## TCDM_04526 – arginine--tRNA ligase in Trypanosoma cruzi [V5BQK5]

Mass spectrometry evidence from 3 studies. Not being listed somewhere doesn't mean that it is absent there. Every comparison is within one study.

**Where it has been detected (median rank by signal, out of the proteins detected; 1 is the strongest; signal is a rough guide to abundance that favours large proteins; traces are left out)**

• cultured cells (Trypanosoma cruzi with Rattus norvegicus)	#350 of 3100 (1 study)
• cultured cells	#420 of 3200 (3 studies, 340 to 920)

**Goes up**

• cell-derived trypomastigotes vs epimastigotes, in Trypanosoma cruzi Sylvio X10 cell culture-derived trypomastigotes from infected H9-C2 cardiomyocyte cultures vs Trypanosoma cruzi Sylvio X10 epimastigotes from axenic culture: 1.9x (n=4)